**Proteins labelled near total alpha-synuclein in formalin-fixed brain sections from neurologically healthy humans**

Brain sections from neurologically intact people were stained with an antibody against total alpha-synuclein. A peroxidase-driven biotin-tyramide reaction then tagged proteins close to the bound antibody, and these were pulled down with streptavidin and identified by mass spectrometry. Sections processed without the primary antibody measure background labelling. In healthy brain, alpha-synuclein sits mainly at presynaptic terminals.

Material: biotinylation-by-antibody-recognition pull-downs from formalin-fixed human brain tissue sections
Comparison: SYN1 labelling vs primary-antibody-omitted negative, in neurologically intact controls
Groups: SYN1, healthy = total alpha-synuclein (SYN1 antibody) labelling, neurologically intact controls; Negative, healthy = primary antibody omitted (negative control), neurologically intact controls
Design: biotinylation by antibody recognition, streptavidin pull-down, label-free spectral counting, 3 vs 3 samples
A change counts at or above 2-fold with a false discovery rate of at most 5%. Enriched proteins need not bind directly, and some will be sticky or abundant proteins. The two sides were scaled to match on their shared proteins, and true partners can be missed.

Of 531 proteins tested, 62 were enriched.

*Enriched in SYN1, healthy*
1034558806 (sodium/potassium-transporting ATPase subunit alpha-1 isoform X1): 37-fold; 4885063 (fructose-bisphosphate aldolase C): 31-fold; 10567816 (guanine nucleotide-binding protein G(o) subunit alpha isoform a): 25-fold; 188035924 (alpha-aminoadipic semialdehyde dehydrogenase isoform 1 precursor): 9.8-fold; 316659409 (actin, cytoplasmic 2): 6.3-fold.

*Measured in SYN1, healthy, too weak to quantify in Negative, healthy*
5174735 (tubulin beta-4B chain): 3/3 replicates; 1370470616 (glial fibrillary acidic protein isoform X1): 3/3 replicates; 1034590986 (pyruvate kinase PKM isoform X5): 3/3 replicates; 22748667 (sodium/potassium-transporting ATPase subunit alpha-3 isoform 1): 3/3 replicates; 1034671109 (spectrin alpha chain, non-erythrocytic 1 isoform X12): 3/3 replicates; 28373117 (contactin-1 isoform 1 precursor): 3/3 replicates; 1034616135 (spectrin beta chain, non-erythrocytic 1 isoform X1): 3/3 replicates; 19913428 (V-type proton ATPase subunit B, brain isoform): 3/3 replicates; 1016841067 (hexokinase-1 isoform HKI-ta/tb): 3/3 replicates; 19913424 (V-type proton ATPase catalytic subunit A): 3/3 replicates; 193794814 (fructose-bisphosphate aldolase A isoform 1): 3/3 replicates; 32189392 (peroxiredoxin-2): 3/3 replicates; 4502277 (sodium/potassium-transporting ATPase subunit beta-1): 3/3 replicates; 5803011 (gamma-enolase): 3/3 replicates; 1018443176 (synaptosomal-associated protein 25 isoform SNAP25B): 3/3 replicates; 291575128 (L-lactate dehydrogenase B chain isoform LDHB): 3/3 replicates; 4505123 (myelin basic protein isoform 2): 3/3 replicates; 115529478 (neural cell adhesion molecule 1 isoform 3 precursor): 3/3 replicates; 27764867 (synaptophysin): 3/3 replicates; 312283701 (malate dehydrogenase, cytoplasmic isoform 2): 3/3 replicates; 1034601759 (contactin-associated protein 1 isoform X1): 3/3 replicates; 1379048550 (creatine kinase B-type isoform 2): 3/3 replicates; 30795231 (brain acid soluble protein 1): 3/3 replicates; 167466173 (heat shock 70 kDa protein 1B): 3/3 replicates; 1034557820 (guanine nucleotide-binding protein G(I)/G(S)/G(T) subunit beta-1 isoform X1): 3/3 replicates; 4502303 (ATP synthase subunit O, mitochondrial precursor): 3/3 replicates; 4502317 (V-type proton ATPase subunit E 1 isoform a): 3/3 replicates; 4505763 (phosphoglycerate kinase 1): 3/3 replicates.
50592996 (tubulin beta-3 chain isoform 1): 3/3 replicates; 1052792292 (vesicle-associated membrane protein 2 isoform 2): 3/3 replicates; 1034556804 (neurofascin isoform X6): 3/3 replicates; 1034612713 (fibronectin isoform X16): 3/3 replicates; 105990539 (neurofilament light polypeptide): 3/3 replicates; 260099723 (L-lactate dehydrogenase A chain isoform 3): 3/3 replicates; 1034561503 (tenascin-R isoform X1): 3/3 replicates; 4502271 (sodium/potassium-transporting ATPase subunit alpha-2 precursor): 3/3 replicates; 1034563401 (immunoglobulin superfamily member 8 isoform X1): 3/3 replicates; 56788381 (myelin-oligodendrocyte glycoprotein isoform alpha1 precursor): 3/3 replicates; 4502599 (carbonyl reductase): 3/3 replicates; 56682959 (ferritin heavy chain): 3/3 replicates; 1774959488 (ketimine reductase mu-crystallin): 3/3 replicates; 1238280250 (transitional endoplasmic reticulum ATPase isoform 2): 3/3 replicates; 1387629651 (annexin A6 isoform 3): 3/3 replicates; 208973246 (dihydropteridine reductase isoform 1): 3/3 replicates; 6631112 (synaptogyrin-3): 3/3 replicates; 4503051 (dihydropyrimidinase-related protein 1 isoform 2): 3/3 replicates; 14149619 (neuronal membrane glycoprotein M6-a isoform 1): 3/3 replicates; 21361565 (ATP synthase F(0) complex subunit B1, mitochondrial precursor): 3/3 replicates; 1034655716 (neuronal cell adhesion molecule isoform X7): 3/3 replicates; 20149498 (ferritin light chain): 3/3 replicates; 183227678 (Parkinson disease protein 7): 3/3 replicates; 22035696 (synaptogyrin-1 isoform 1a): 3/3 replicates; 46593007 (cytochrome b-c1 complex subunit 1, mitochondrial precursor): 3/3 replicates; 1034593451 (proline-rich transmembrane protein 2 isoform X2): 3/3 replicates; 4504067 (aspartate aminotransferase, cytoplasmic): 3/3 replicates; 5031789 (inositol monophosphatase 1 isoform 1): 3/3 replicates.
1034560948 (brevican core protein isoform X1): 3/3 replicates.

Several Na+/K+-ATPase subunits, V-type ATPase subunits and spectrins are enriched, which points to labelling of neuronal plasma membrane and the synaptic-vesicle machinery. Glycolytic enzymes such as aldolase C, hexokinase-1 and pyruvate kinase are also prominent. These are abundant proteins, so some enrichment may reflect their abundance near the labelled sites rather than specific association.